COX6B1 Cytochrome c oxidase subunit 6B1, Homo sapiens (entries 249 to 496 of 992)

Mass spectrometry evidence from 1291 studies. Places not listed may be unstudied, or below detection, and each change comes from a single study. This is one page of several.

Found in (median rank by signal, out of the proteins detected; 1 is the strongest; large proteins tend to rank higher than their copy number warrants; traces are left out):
hepatocytes	rank 790 of 3500 (7 studies, 560 to 1700)
NCI-H660 cells	rank 1300 of 9500 (1 study)
LS174T cells	rank 790 of 3500 (1 study)
PC-3 cells	rank 1100 of 7200 (6 studies, 180 to 2300)
OCI-AML3 cells	rank 890 of 4300 (3 studies, 840 to 1100)
SD-1 cells	rank 1000 of 5700 (1 study)
AGS cells	rank 980 of 5300 (3 studies, 700 to 1100)
HMC3 cells	rank 1200 of 8100 (2 studies, 820 to 1600)
high-grade glioma	rank 800 of 3500 (2 studies, 380 to 1200)
U251 cells	rank 1000 of 5400 (3 studies, 890 to 1200)
SIG-M5 cells	rank 1000 of 5800 (1 study)
exocrine pancreas parenchyma	rank 680 of 2500 (1 study)
esophagus	rank 870 of 4000 (4 studies, 260 to 1200)
NCI-H292 cells	rank 620 of 2000 (1 study)
SK-MEL-2 cells	rank 1100 of 6600 (1 study)
skeletal muscle fibers	rank 640 of 2200 (7 studies, 180 to 1100)
testicular peritubular cells	rank 700 of 2600 (2 studies, 570 to 830)
exocrine pancreas	rank 1100 of 5800 (2 studies, 800 to 1300)
colon	rank 920 of 4300 (9 studies, middle half 470 to 1000)
nasal epithelium ALI culture (Homo sapiens with Severe acute respiratory syndrome coronavirus 2)	rank 920 of 4300 (1 study)
prostate cancer cells	rank 1200 of 7100 (3 studies, 720 to 2500)
CD8+ CAR-T cells	rank 1100 of 6400 (1 study)
SK-N-SH cells (Homo sapiens with Japanese encephalitis virus)	rank 790 of 3200 (1 study)
cancer-associated fibroblasts	rank 1100 of 6700 (2 studies, 800 to 1500)
epiretinal membrane	rank 480 of 1200 (1 study)
ME-1 cells	rank 1100 of 5800 (1 study)
Tig120 fibroblasts	rank 830 of 3500 (1 study)
LM3 cells	rank 1000 of 5300 (1 study)
SW1463 cells	rank 1300 of 8600 (1 study)
tubulointerstitium	rank 510 of 1300 (1 study)
MM6 cells	rank 1100 of 5900 (1 study)
terminal ileum	rank 560 of 1500 (1 study)
nasal epithelium ALI culture	rank 940 of 4300 (1 study)
tonsil	rank 860 of 3600 (2 studies, 810 to 910)
P12-ICHIKAWA cells	rank 830 of 3300 (1 study)
CD3+ T cells	rank 800 of 3100 (1 study)
cancer cell lines	rank 1200 of 6900 (2 studies, 780 to 1600)
coronary artery smooth muscle cells	rank 870 of 3600 (2 studies, 670 to 1100)
oral squamous cell carcinoma	rank 980 of 4600 (1 study)
BJ-5ta cells	rank 1200 of 6400 (1 study)
pancreatic neuroendocrine neoplasm	rank 1200 of 7000 (1 study)
IMR-90 cells	rank 1300 of 7500 (1 study)
CCRF-CEM cells	rank 880 of 3600 (1 study)
melanoma tumor	rank 760 of 2700 (1 study)
breast cell lines	rank 710 of 2300 (1 study)
OCI-AML5 cells	rank 1100 of 5900 (1 study)
HaCaT cells	rank 840 of 3200 (8 studies, middle half 500 to 1800)
Capan-2 cells	rank 720 of 2400 (3 studies, 620 to 1100)
retinal pigment epithelium	rank 1200 of 7100 (1 study)
hESC-derived organoids	rank 1200 of 7200 (1 study)
dermal fibroblasts	rank 1000 of 5000 (5 studies, 1000 to 3100)
leukocytes	rank 440 of 880 (1 study)
SKM-1 cells	rank 1100 of 6000 (1 study)
breast tumor	rank 1000 of 4700 (4 studies, 140 to 1300)
lung	rank 930 of 3900 (8 studies, middle half 740 to 1600)
liver	rank 1000 of 4800 (18 studies, middle half 720 to 1300)
PLB-985 cells	rank 1100 of 5900 (1 study)
KG-1a cells	rank 1200 of 6000 (1 study)
H292 cells	rank 610 of 1700 (1 study)
pancreas	rank 1000 of 4500 (5 studies, 860 to 1800)
SK-N-SH cells (Homo sapiens with West Nile virus)	rank 850 of 3200 (1 study)
small airway	rank 770 of 2600 (1 study)
MM.1S cells	rank 1100 of 5600 (8 studies, middle half 880 to 1500)
adipose tissue mast cells	rank 830 of 3000 (1 study)
T-ALL cells	rank 1100 of 4800 (2 studies, 260 to 1900)
distal colon	rank 610 of 1600 (1 study)
DAOY cells	rank 1200 of 5900 (2 studies, 730 to 1600)
sperm	rank 890 of 3300 (8 studies, middle half 450 to 1400)
A431/CCKBR cells	rank 930 of 3500 (1 study)
ovarian tumor	rank 1300 of 7300 (3 studies, 740 to 1700)
iris	rank 820 of 2800 (1 study)
proximal colon	rank 620 of 1600 (1 study)
ACHN cells	rank 920 of 3400 (1 study)
SK-HEP-1 cells	rank 950 of 3600 (1 study)
lymph node	rank 710 of 2000 (1 study)
HEL92.1.7 cells	rank 1200 of 5800 (1 study)
iPSC-derived neural stem cells (Homo sapiens with Zika virus)	rank 610 of 1500 (1 study)
HAP1 cells	rank 1300 of 6700 (10 studies, middle half 820 to 3400)
U-87 MG cells	rank 1400 of 7400 (3 studies, 580 to 1500)
NLF cells	rank 950 of 3600 (1 study)
Ramos cells	rank 1200 of 5500 (4 studies, 860 to 2300)
Jurkat cells	rank 1300 of 6200 (17 studies, middle half 850 to 2200)
MelJuSo cells	rank 1100 of 5000 (2 studies, 590 to 1700)
AC16 cells (Homo sapiens with Severe acute respiratory syndrome coronavirus 2)	rank 1100 of 4400 (1 study)
glioma stem cells	rank 1300 of 7000 (3 studies, 1300 to 2900)
cortical neurons	rank 740 of 2200 (1 study)
ovary	rank 960 of 3600 (2 studies, 890 to 1000)
monocyte-derived macrophages	rank 1100 of 4300 (9 studies, middle half 520 to 1300)
synovial fibroblasts	rank 1000 of 4100 (2 studies, 370 to 1700)
low-density neutrophils	rank 920 of 3200 (1 study)
placenta	rank 650 of 1600 (3 studies, 300 to 1300)
MO3.13 cells	rank 720 of 2000 (3 studies, 540 to 1500)
KARPAS-45 cells	rank 950 of 3400 (1 study)
MOLT-16 cells	rank 950 of 3400 (1 study)
HL-60 cells	rank 1200 of 5400 (5 studies, 390 to 2800)
semen	rank 700 of 1800 (1 study)
PEER cells	rank 960 of 3400 (1 study)
iPSC-derived neural stem cells (Homo sapiens with Dengue virus)	rank 640 of 1500 (1 study)
ALL-SIL cells	rank 950 of 3300 (1 study)
BEAS-2B cells	rank 1200 of 5100 (2 studies, 940 to 1400)
Caki-1 cells	rank 800 of 2300 (2 studies, 690 to 910)
SK-N-BE(2) cells	rank 1400 of 6600 (2 studies, 600 to 2100)
low-grade serous ovarian carcinoma cell lines	rank 1200 of 5500 (1 study)
Mono-Mac-6 cells	rank 1300 of 6000 (1 study)
Huh7 cells (Homo sapiens with Severe acute respiratory syndrome coronavirus 2)	rank 1300 of 5900 (2 studies, 970 to 1700)
iPSC-derived neural stem cells	rank 670 of 1500 (1 study)
A549-hACE2 cells	rank 1400 of 6700 (1 study)
Burkitt lymphoma tumor	rank 1200 of 4900 (1 study)
olfactory bulb	rank 900 of 2700 (1 study)
SU-DIPGXIII cells	rank 890 of 2600 (1 study)
skeletal muscle myotubes	rank 1000 of 3400 (2 studies, 710 to 1300)
MCF10A cells	rank 1000 of 3400 (9 studies, middle half 840 to 2600)
colon mucosa	rank 1100 of 3700 (4 studies, 450 to 2800)
THP-1 cells	rank 1200 of 5000 (16 studies, middle half 640 to 2400)
H1299 cells	rank 1400 of 5900 (2 studies, 410 to 2300)
ovarian carcinoma	rank 1200 of 4400 (1 study)
SW1990 cells	rank 1500 of 7000 (1 study)
dorsolateral prefrontal cortex	rank 940 of 2800 (1 study)
SK-OV-3 cells	rank 850 of 2300 (4 studies, 320 to 1200)
glioblastoma	rank 1100 of 3600 (7 studies, 290 to 2200)
lung tumor	rank 1300 of 5100 (4 studies, 1000 to 4100)
anus	rank 890 of 2600 (1 study)
colon cancer cells	rank 1400 of 6100 (1 study)
honeycomb cyst airway	rank 1100 of 3500 (1 study)
liver spheroids	rank 1100 of 3600 (2 studies, 840 to 1300)
subcutaneous adipose tissue	rank 990 of 3100 (4 studies, 370 to 1500)
BeWo b30 cells	rank 1100 of 4000 (1 study)
NB4 cells	rank 1200 of 4900 (2 studies, 1200 to 1300)
brainstem	rank 1100 of 4000 (1 study)
umbilical vein endothelial cells	rank 1100 of 4100 (6 studies, 1000 to 1800)
RS4;11 cells	rank 1400 of 5800 (1 study)
KBM-7 cells	rank 1600 of 7500 (1 study)
RD cells	rank 1600 of 7700 (2 studies, 830 to 2300)
PL-21 cells	rank 1400 of 5700 (1 study)
duodenum	rank 660 of 1300 (2 studies, 530 to 780)
skull	rank 1200 of 4200 (2 studies, 820 to 1500)
2102Ep cells	rank 1000 of 3200 (1 study)
LOUCY cells	rank 1100 of 3600 (1 study)
LS180 cells	rank 1900 of 11000 (1 study)
iPSC-derived neural cells	rank 1600 of 8300 (1 study)
HepG2 cells	rank 1400 of 6200 (19 studies, middle half 1200 to 1700)
myotubes	rank 880 of 2300 (2 studies, 480 to 1300)
NT2-D1 cells	rank 1300 of 4800 (1 study)
intermediate monocytes	rank 1200 of 4100 (1 study)
lung airway cells	rank 710 of 1500 (1 study)
Huh7 cells	rank 1500 of 7000 (12 studies, middle half 830 to 2200)
KG-1 cells	rank 1400 of 6000 (1 study)
H226 cells	rank 1000 of 3100 (1 study)
A549 cells (Homo sapiens with Influenza A virus)	rank 1600 of 7100 (4 studies, 750 to 2500)
kidney tubules	rank 1300 of 5000 (1 study)
ocular surface	rank 740 of 1600 (1 study)
HCT116 cells	rank 1300 of 5100 (30 studies, middle half 850 to 1700)
NCI-H2030 cells	rank 1400 of 5600 (2 studies, 1100 to 1700)
RPTEC/TERT1 cells	rank 1100 of 3300 (2 studies, 1000 to 1100)
KMS-34 cells	rank 1300 of 4700 (1 study)
WM-266-4 cells	rank 940 of 2500 (1 study)
EA.hy926 cells	rank 1700 of 7900 (2 studies, 840 to 2500)
thrombus	rank 920 of 2300 (1 study)
cholangiocytes	rank 1600 of 7500 (1 study)
peripheral blood mononuclear cells	rank 1500 of 6100 (4 studies, 260 to 2100)
N/TERT-1 keratinocytes	rank 1600 of 6900 (1 study)
bone marrow leukemic blasts	rank 890 of 2200 (1 study)
Ewing sarcoma cells	rank 1600 of 7300 (1 study)
WaGa cells (Homo sapiens with Merkel cell polyomavirus)	rank 1200 of 4200 (1 study)
colon submucosa/wall	rank 1100 of 3000 (1 study)
differentiated SH-SY5Y cells	rank 710 of 1300 (1 study)
coronary artery	rank 580 of 880 (1 study)
293T cells	rank 1400 of 5400 (2 studies, 1000 to 1800)
epithelium overlying fibroblastic foci	rank 980 of 2500 (1 study)
LPS141 cells	rank 1600 of 6600 (1 study)
intracellular in epithelial cells (Pseudomonas aeruginosa with Homo sapiens)	rank 1300 of 4200 (1 study)
astrocytes (Homo sapiens with Human immunodeficiency virus 1 with Severe acute respiratory syndrome coronavirus 2)	rank 1500 of 5600 (1 study)
myospheres	rank 980 of 2500 (1 study)
A549 cells (Homo sapiens with Human adenovirus C serotype 5)	rank 1500 of 5600 (1 study)
A549-hACE2 cells (Homo sapiens with Severe acute respiratory syndrome coronavirus 2)	rank 1600 of 6700 (1 study)
HK-2 cells (Homo sapiens with Severe acute respiratory syndrome coronavirus 2)	rank 1300 of 4300 (1 study)
SUP-T1 cells	rank 1000 of 2700 (2 studies, 920 to 1100)
prostate	rank 1000 of 2500 (4 studies, 390 to 1500)
ML-2 cells	rank 1500 of 5800 (1 study)
A549 cells	rank 1600 of 6200 (26 studies, middle half 800 to 2200)
A549 cells (Homo sapiens with Severe acute respiratory syndrome coronavirus 2)	rank 1300 of 4100 (4 studies, 1000 to 1800)
vertebra bone marrow	rank 1500 of 5400 (1 study)
Ishikawa cells	rank 1300 of 3900 (1 study)
PL45 cells	rank 1000 of 2500 (1 study)
Hs 766T cells	rank 990 of 2400 (2 studies, 830 to 1100)
dental pulp	rank 600 of 870 (1 study)
MDA-MB-231 cells	rank 1300 of 4100 (34 studies, middle half 740 to 2200)
A431 cells	rank 1800 of 7900 (3 studies, 360 to 2500)
HT-1080 cells	rank 1800 of 8200 (3 studies, 1100 to 4500)
THP-1 macrophages	rank 1500 of 5200 (8 studies, middle half 1200 to 2600)
TEX cells	rank 1700 of 6800 (1 study)
gingival fibroblasts (Homo sapiens with Human alphaherpesvirus 1)	rank 1500 of 5200 (1 study)
thyroid gland	rank 1100 of 2700 (2 studies, 790 to 1400)
T47D cells	rank 1200 of 3300 (6 studies, 320 to 3000)
U1 cells (Homo sapiens with Human immunodeficiency virus 1)	rank 1700 of 6400 (1 study)
ECRF24 cells	rank 1200 of 3300 (1 study)
SiHa cells	rank 790 of 1400 (1 study)
SUIT-2 cells	rank 1000 of 2300 (2 studies, 710 to 1300)
Caki-2 cells	rank 1200 of 3300 (1 study)
femoral artery	rank 1300 of 3600 (1 study)
AsPC-1 cells	rank 1300 of 4000 (3 studies, 940 to 2100)
C1R cells	rank 990 of 2200 (1 study)
H1688 cells	rank 980 of 2200 (1 study)
N/TERT keratinocytes	rank 1400 of 4700 (1 study)
monocyte-derived dendritic cells	rank 970 of 2100 (1 study)
iPS cells	rank 1200 of 3400 (5 studies, 690 to 2200)
SU.86.86 cells	rank 1900 of 7900 (1 study)
CHLA-266 cells	rank 1100 of 2700 (1 study)
neutrophils	rank 1200 of 3000 (4 studies, 760 to 2100)
iPSC-derived dopaminergic neurons	rank 2000 of 8800 (1 study)
ileal surface epithelium	rank 700 of 1100 (1 study)
SK-N-SH cells (Homo sapiens with Severe acute respiratory syndrome coronavirus 2)	rank 1500 of 4600 (1 study)
pericytes (Homo sapiens with Severe acute respiratory syndrome coronavirus 2)	rank 1700 of 6500 (1 study)
alveolar type 2 epithelial cells	rank 1100 of 2600 (1 study)
pelvis bone marrow	rank 1600 of 5500 (1 study)
T-REx-293 cells	rank 1800 of 7100 (2 studies, 1600 to 2100)
sonicate fluid	rank 1100 of 2700 (1 study)
coronary artery endothelial cells	rank 1400 of 3900 (4 studies, 760 to 1500)
ERα-CALUX cells	rank 1500 of 4700 (1 study)
pancreatic tumor epithelium	rank 1200 of 3200 (1 study)
esophageal epithelium	rank 1100 of 2500 (1 study)
JeKo-1 cells	rank 1600 of 5500 (1 study)
Panc 10.05 cells	rank 1600 of 5500 (1 study)
pancreatic cancer cells	rank 1800 of 7000 (2 studies, 580 to 3100)
prostate tumor xenograft	rank 850 of 1500 (1 study)
triple-negative breast cancer cells	rank 1100 of 2300 (1 study)
foreskin fibroblasts	rank 1600 of 5100 (2 studies, 780 to 2400)
293T cells (Homo sapiens with Severe acute respiratory syndrome coronavirus 2)	rank 1900 of 7600 (1 study)
telencephalic organoids	rank 1700 of 5900 (1 study)
LNCaP-abl cells	rank 960 of 1900 (1 study)
Huh-7 Lunet cells	rank 1200 of 2700 (1 study)
iPSC-derived cardiac cells	rank 1900 of 6800 (1 study)
CHME3 cells	rank 1400 of 3800 (1 study)
olfactory neuroepithelial cells	rank 1200 of 2900 (1 study)
oocytes	rank 980 of 1900 (1 study)
uterine fluid	rank 1100 of 2400 (1 study)
BLM cells	rank 2000 of 7700 (1 study)
bone marrow mesenchymal stromal cells	rank 1700 of 5800 (1 study)
RPE1 cells	rank 1400 of 3800 (4 studies, 830 to 2300)
A375 cells	rank 1700 of 5900 (14 studies, middle half 940 to 2200)
iPSC-derived astrocytes (Homo sapiens with JC polyomavirus)	rank 2000 of 7600 (1 study)
differentiated neural progenitor cells	rank 1700 of 5900 (1 study)
OCI-AML2 cells	rank 1600 of 5200 (2 studies, 1400 to 1900)
lymphoma cell lines	rank 2200 of 9100 (1 study)
NCI-H1650 cells	rank 1300 of 3300 (1 study)
A-498 cells	rank 1700 of 5300 (2 studies, 1200 to 2200)
breast	rank 1700 of 5900 (3 studies, 540 to 2200)
SW480 cells	rank 1900 of 6900 (7 studies, 270 to 3600)